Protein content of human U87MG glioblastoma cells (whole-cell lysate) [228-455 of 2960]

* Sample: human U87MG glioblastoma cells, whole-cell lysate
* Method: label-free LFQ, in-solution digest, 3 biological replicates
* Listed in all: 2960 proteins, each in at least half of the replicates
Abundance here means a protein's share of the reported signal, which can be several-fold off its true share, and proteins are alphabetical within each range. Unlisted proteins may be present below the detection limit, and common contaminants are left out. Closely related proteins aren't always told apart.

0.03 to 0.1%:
ACO1 (Cytoplasmic aconitate hydratase) [P21399]; ACTR2 (Actin-related protein 2) [P61160]; AHCY (Adenosylhomocysteinase) [P23526]; AKAP12 (A-kinase anchor protein 12) [Q02952]; AKR1A1 (Aldo-keto reductase family 1 member A1) [P14550]; AKR1C1 (Aldo-keto reductase family 1 member C1) [Q04828]; AKR7A2 (Aflatoxin B1 aldehyde reductase member 2) [O43488]; ALDH18A1 (Delta-1-pyrroline-5-carboxylate synthase) [P54886]; ALDOC (Fructose-bisphosphate aldolase C) [P09972]; ALYREF (THO complex subunit 4) [Q86V81]; ANXA4 (Annexin A4) [P09525]; ANXA6 (Annexin A6) [P08133]; AP2B1 (AP-2 complex subunit beta) [P63010]; APRT (Adenine phosphoribosyltransferase) [P07741].
ARF1/ARF3 (ADP-ribosylation factor 1) [P84077]; ARHGAP1 (Rho GTPase-activating protein 1) [Q07960]; ARHGEF2 (Rho guanine nucleotide exchange factor 2) [Q92974]; ARPC1B (Actin-related protein 2/3 complex subunit 1B) [O15143]; ARPC4 (Actin-related protein 2/3 complex subunit 4) [P59998]; ATAD3A (ATPase family AAA domain-containing protein 3A) [Q9NVI7]; ATIC (Bifunctional purine biosynthesis protein ATIC) [P31939]; ATP5PB (ATP synthase peripheral stalk subunit b, mitochondrial) [P24539]; ATP5PD (ATP synthase peripheral stalk subunit d, mitochondrial) [O75947]; ATP5PF (ATP synthase peripheral stalk subunit F6, mitochondrial) [P18859]; ATP6V1A (V-type proton ATPase catalytic subunit A) [P38606]; ATP6V1B2 (V-type proton ATPase subunit B, brain isoform) [P21281]; BAG3 (BAG family molecular chaperone regulator 3) [O95817]; BASP1 (Brain acid soluble protein 1) [P80723].
BLVRB (Flavin reductase (NADPH)) [P30043]; BSG (Basigin) [P35613]; CALD1 (Caldesmon) [Q05682]; CAND1 (Cullin-associated NEDD8-dissociated protein 1) [Q86VP6]; CANX (Calnexin) [P27824]; CAPG (Macrophage-capping protein) [P40121]; CAST (Calpastatin) [P20810]; CAVIN1 (Caveolae-associated protein 1) [Q6NZI2]; CLIC1 (Chloride intracellular channel protein 1) [O00299]; CNDP2 (Cytosolic non-specific dipeptidase) [Q96KP4]; CNPY2 (Protein canopy homolog 2) [Q9Y2B0]; COMT (Catechol O-methyltransferase) [P21964]; COPA (Coatomer subunit alpha) [P53621]; CORO1C (Coronin-1C) [Q9ULV4].
COX4I1 (Cytochrome c oxidase subunit 4 isoform 1, mitochondrial) [P13073]; COX5A (Cytochrome c oxidase subunit 5A, mitochondrial) [P20674]; COX5B (Cytochrome c oxidase subunit 5B, mitochondrial) [P10606]; CS (Citrate synthase, mitochondrial) [O75390]; CTSB (Cathepsin B) [P07858]; CTTN (Src substrate cortactin) [Q14247]; CUTA (Protein CutA) [O60888]; CYB5R3 (NADH-cytochrome b5 reductase 3) [P00387]; CYCS (Cytochrome c) [P99999]; DARS1 (Aspartate--tRNA ligase, cytoplasmic) [P14868]; DCTN2 (Dynactin subunit 2) [Q13561]; DDB1 (DNA damage-binding protein 1) [Q16531]; DDOST (Dolichyl-diphosphooligosaccharide--protein glycosyltransferase 48 kDa subunit) [P39656]; DDX17 (Probable ATP-dependent RNA helicase DDX17) [Q92841].
DHX9 (ATP-dependent RNA helicase A) [Q08211]; EHD1 (EH domain-containing protein 1) [Q9H4M9]; EIF2S1 (Eukaryotic translation initiation factor 2 subunit 1) [P05198]; EIF2S3/EIF2S3B (Eukaryotic translation initiation factor 2 subunit 3) [P41091]; EIF3A (Eukaryotic translation initiation factor 3 subunit A) [Q14152]; EIF3F (Eukaryotic translation initiation factor 3 subunit F) [O00303]; EIF4B (Eukaryotic translation initiation factor 4B) [P23588]; EIF4G1 (Eukaryotic translation initiation factor 4 gamma 1) [Q04637]; EIF4H (Eukaryotic translation initiation factor 4H) [Q15056]; EIF6 (Eukaryotic translation initiation factor 6) [P56537]; EPRS1 (Bifunctional glutamate/proline--tRNA ligase) [P07814]; ERH (Enhancer of rudimentary homolog) [P84090]; ERP29 (Endoplasmic reticulum resident protein 29) [P30040]; ESD (S-formylglutathione hydrolase) [P10768].
ESYT1 (Extended synaptotagmin-1) [Q9BSJ8]; ETFA (Electron transfer flavoprotein subunit alpha, mitochondrial) [P13804]; ETFB (Electron transfer flavoprotein subunit beta) [P38117]; FAM114A1 (Protein NOXP20) [Q8IWE2]; FLNB (Filamin-B) [O75369]; FN1 (Fibronectin) [P02751]; FUS (RNA-binding protein FUS) [P35637]; G3BP1 (Ras GTPase-activating protein-binding protein 1) [Q13283]; GBE1 (1,4-alpha-glucan-branching enzyme) [Q04446]; GCN1 (Stalled ribosome sensor GCN1) [Q92616]; GDF15 (Growth/differentiation factor 15) [Q99988]; GFPT1 (Glutamine--fructose-6-phosphate aminotransferase [isomerizing] 1) [Q06210]; GLRX (Glutaredoxin-1) [P35754]; GLUD1/GLUD2 (Glutamate dehydrogenase 1, mitochondrial) [P00367].
GNAI2 (Guanine nucleotide-binding protein G(i) subunit alpha-2) [P04899]; GNB1 (Guanine nucleotide-binding protein G(I)/G(S)/G(T) subunit beta-1) [P62873]; GNPDA1 (Glucosamine-6-phosphate deaminase 1) [P46926]; GOT2 (Aspartate aminotransferase, mitochondrial) [P00505]; GRHPR (Glyoxylate reductase/hydroxypyruvate reductase) [Q9UBQ7]; GSDME (Gasdermin-E) [O60443]; GSN (Gelsolin) [P06396]; GSTP1 (Glutathione S-transferase P) [P09211]; H1-5 (Histone H1.5) [P16401]; H3C1/H3-4 (Histone H3.1) [P68431]; HADHB (Trifunctional enzyme subunit beta, mitochondrial) [P55084]; HDLBP (Vigilin) [Q00341]; HINT1 (Adenosine 5'-monophosphoramidase HINT1) [P49773]; HK2 (Hexokinase-2) [P52789].
HLA-A (HLA class I histocompatibility antigen, A alpha chain) [P04439]; HNRNPC (Heterogeneous nuclear ribonucleoproteins C1/C2) [P07910]; HNRNPD (Heterogeneous nuclear ribonucleoprotein D0) [Q14103]; HNRNPH1 (Heterogeneous nuclear ribonucleoprotein H) [P31943]; HNRNPH3 (Heterogeneous nuclear ribonucleoprotein H3) [P31942]; HSD17B10 (3-hydroxyacyl-CoA dehydrogenase type-2) [Q99714]; HSD17B4 (Peroxisomal multifunctional enzyme type 2) [P51659]; HSP90AB2P (Putative heat shock protein HSP 90-beta 2) [Q58FF8]; HSPA1B/HSPA1A (Heat shock 70 kDa protein 1B) [P0DMV9]; HYOU1 (Hypoxia up-regulated protein 1) [Q9Y4L1]; IARS1 (Isoleucine--tRNA ligase, cytoplasmic) [P41252]; IGF2R (Cation-independent mannose-6-phosphate receptor) [P11717]; ILF2 (Interleukin enhancer-binding factor 2) [Q12905]; ILF3 (Interleukin enhancer-binding factor 3) [Q12906].
IMMT (MICOS complex subunit MIC60) [Q16891]; IMPDH2 (Inosine-5'-monophosphate dehydrogenase 2) [P12268]; ITGA3 (Integrin alpha-3) [P26006]; KHSRP (Far upstream element-binding protein 2) [Q92945]; KIF5B (Kinesin-1 heavy chain) [P33176]; KTN1 (Kinectin) [Q86UP2]; LAP3 (Cytosol aminopeptidase) [P28838]; LASP1 (LIM and SH3 domain protein 1) [Q14847]; LRP1 (Prolow-density lipoprotein receptor-related protein 1) [Q07954]; MANF (Mesencephalic astrocyte-derived neurotrophic factor) [P55145]; MAPRE1 (Microtubule-associated protein RP/EB family member 1) [Q15691]; MRPL12 (Large ribosomal subunit protein bL12m) [P52815]; MT-CO2 (Cytochrome c oxidase subunit 2) [P00403]; MTPN (Myotrophin) [P58546].
NACA (Nascent polypeptide-associated complex subunit alpha, muscle-specific form) [E9PAV3]; NAPA (Alpha-soluble NSF attachment protein) [P54920]; NDUFS1 (NADH-ubiquinone oxidoreductase 75 kDa subunit, mitochondrial) [P28331]; NIBAN2 (Protein Niban 2) [Q96TA1]; NONO (Non-POU domain-containing octamer-binding protein) [Q15233]; NQO1 (NAD(P)H dehydrogenase [quinone] 1) [P15559]; NT5E (5'-nucleotidase) [P21589]; NUDC (Nuclear migration protein nudC) [Q9Y266]; OGDH (2-oxoglutarate dehydrogenase complex component E1) [Q02218]; OTUB1 (Ubiquitin thioesterase OTUB1) [Q96FW1]; PA2G4 (Proliferation-associated protein 2G4) [Q9UQ80]; PAICS (Bifunctional phosphoribosylaminoimidazole carboxylase/phosphoribosylaminoimidazole succinocarboxamide synthetase) [P22234]; PDCD5 (Programmed cell death protein 5) [O14737]; PDCD6IP (Programmed cell death 6-interacting protein) [Q8WUM4].
PDLIM1 (PDZ and LIM domain protein 1) [O00151]; PEPD (Xaa-Pro dipeptidase) [P12955]; PFDN2 (Prefoldin subunit 2) [Q9UHV9]; PFKP (ATP-dependent 6-phosphofructokinase, platelet type) [Q01813]; PGLS (6-phosphogluconolactonase) [O95336]; PGM1 (Phosphoglucomutase-1) [P36871]; PPP2R1A (Serine/threonine-protein phosphatase 2A 65 kDa regulatory subunit A alpha isoform) [P30153]; PRDX2 (Peroxiredoxin-2) [P32119]; PRDX3 (Thioredoxin-dependent peroxide reductase, mitochondrial) [P30048]; PRKAR1A (cAMP-dependent protein kinase type I-alpha regulatory subunit) [P10644]; PSMA1 (Proteasome subunit alpha type-1) [P25786]; PSMA5 (Proteasome subunit alpha type-5) [P28066]; PSMA6 (Proteasome subunit alpha type-6) [P60900]; PSMA7 (Proteasome subunit alpha type-7) [O14818].
PSMD2 (26S proteasome non-ATPase regulatory subunit 2) [Q13200]; PSME1 (Proteasome activator complex subunit 1) [Q06323]; PTGES3 (Prostaglandin E synthase 3) [Q15185]; RAB11B/RAB11A (Ras-related protein Rab-11B) [Q15907]; RAB6A (Ras-related protein Rab-6A) [P20340]; RAC1 (Ras-related C3 botulinum toxin substrate 1) [P63000]; RAD23B (UV excision repair protein RAD23 homolog B) [P54727]; RANBP1 (Ran-specific GTPase-activating protein) [P43487]; RARS1 (Arginine--tRNA ligase, cytoplasmic) [P54136]; RHOA (Transforming protein RhoA) [P61586]; RPL11 (Large ribosomal subunit protein uL5) [P62913]; RPL12 (Large ribosomal subunit protein uL11) [P30050]; RPL13 (Large ribosomal subunit protein eL13) [P26373]; RPL17 (Large ribosomal subunit protein uL22) [P18621].
RPL18 (Large ribosomal subunit protein eL18) [Q07020]; RPL21 (Large ribosomal subunit protein eL21) [P46778]; RPL22 (Large ribosomal subunit protein eL22) [P35268]; RPL23 (Large ribosomal subunit protein uL14) [P62829]; RPL23A (Large ribosomal subunit protein uL23) [P62750]; RPL24 (Large ribosomal subunit protein eL24) [P83731]; RPL26 (Large ribosomal subunit protein uL24) [P61254]; RPL27 (Large ribosomal subunit protein eL27) [P61353]; RPL27A (Large ribosomal subunit protein uL15) [P46776]; RPL3 (Large ribosomal subunit protein uL3) [P39023]; RPL30 (Large ribosomal subunit protein eL30) [P62888]; RPL35 (Large ribosomal subunit protein uL29) [P42766]; RPL7A (Large ribosomal subunit protein eL8) [P62424]; RPL8 (Large ribosomal subunit protein uL2) [P62917].
RPN2 (Dolichyl-diphosphooligosaccharide--protein glycosyltransferase subunit 2) [P04844]; RPS10/RPS10P5 (Small ribosomal subunit protein eS10) [P46783]; RPS11 (Small ribosomal subunit protein uS17) [P62280]; RPS14 (Small ribosomal subunit protein uS11) [P62263]; RPS15A (Small ribosomal subunit protein uS8) [P62244]; RPS2 (Small ribosomal subunit protein uS5) [P15880]; RPS20 (Small ribosomal subunit protein uS10) [P60866]; RPS28 (Small ribosomal subunit protein eS28) [P62857]; RPS4X (Small ribosomal subunit protein eS4, X isoform) [P62701]; RPS5 (Small ribosomal subunit protein uS7) [P46782]; RPS6 (Small ribosomal subunit protein eS6) [P62753]; RPS7 (Small ribosomal subunit protein eS7) [P62081]; RRBP1 (Ribosome-binding protein 1) [Q9P2E9]; RUVBL1 (RuvB-like 1) [Q9Y265].
S100A6 (Protein S100-A6) [P06703]; SARS1 (Serine--tRNA ligase, cytoplasmic) [P49591]; SEC22B (Vesicle-trafficking protein SEC22b) [O75396]; SEC31A (Protein transport protein Sec31A) [O94979]; SERBP1 (SERPINE1 mRNA-binding protein 1) [Q8NC51]; SERPINH1 (Serpin H1) [P50454]; SFPQ (Splicing factor, proline- and glutamine-rich) [P23246]; SH3BGRL3 (SH3 domain-binding glutamic acid-rich-like protein 3) [Q9H299]; SHMT2 (Serine hydroxymethyltransferase, mitochondrial) [P34897]; SOD2 (Superoxide dismutase [Mn], mitochondrial) [P04179]; SRI (Sorcin) [P30626]; SRSF1 (Serine/arginine-rich splicing factor 1) [Q07955]; STOML2 (Stomatin-like protein 2, mitochondrial) [Q9UJZ1]; SYNCRIP (Heterogeneous nuclear ribonucleoprotein Q) [O60506].
TARS1 (Threonine--tRNA ligase 1, cytoplasmic) [P26639]; TBCA (Tubulin-specific chaperone A) [O75347]; TGM2 (Protein-glutamine gamma-glutamyltransferase 2) [P21980]; TMSB10 (Thymosin beta-10) [P63313]; TNC (Tenascin) [P24821]; TPD52L2 (Tumor protein D54) [O43399]; TUBB3 (Tubulin beta-3 chain) [Q13509]; TXNRD1 (Thioredoxin reductase 1, cytoplasmic) [Q16881]; UBQLN1 (Ubiquilin-1) [Q9UMX0]; UFM1 (Ubiquitin-fold modifier 1) [P61960]; UQCRC1 (Cytochrome b-c1 complex subunit 1, mitochondrial) [P31930]; UQCRC2 (Cytochrome b-c1 complex subunit 2, mitochondrial) [P22695]; USO1 (General vesicular transport factor p115) [O60763]; VARS1 (Valine--tRNA ligase) [P26640].
VPS35 (Vacuolar protein sorting-associated protein 35) [Q96QK1]; XRCC5 (X-ray repair cross-complementing protein 5) [P13010]; XRCC6 (X-ray repair cross-complementing protein 6) [P12956]; YARS1 (Tyrosine--tRNA ligase, cytoplasmic) [P54577].